rbpl-1, Retinoblastoma Binding Protein Like in Caenorhabditis elegans

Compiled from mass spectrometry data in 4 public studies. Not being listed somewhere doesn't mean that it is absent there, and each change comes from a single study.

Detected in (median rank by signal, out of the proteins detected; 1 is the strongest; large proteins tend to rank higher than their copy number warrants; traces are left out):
- young adult  #3300 of 5400 (1 study)

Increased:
- UV-B (60 mJ/cm2, 6 h) vs mock treatment [whole L1 larvae of Caenorhabditis elegans (wild type N2)]: 1.6× (n=5)
- UV-B (60 mJ/cm2, 6 h) vs mock treatment [whole L1 larvae of Caenorhabditis elegans lin-52(n771) mutants]: 1.6× (n=5)
- day 6 vs day 0, wild type [insoluble protein aggregates from Caenorhabditis elegans]: 1.9× (n=3)

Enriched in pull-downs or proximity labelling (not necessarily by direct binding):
- TurboID::PRG-1 pull-down vs TurboID::PIE-1 3'UTR control [TurboID proximity-labelling pull-downs from adult Caenorhabditis elegans]: 3.4× (n=3)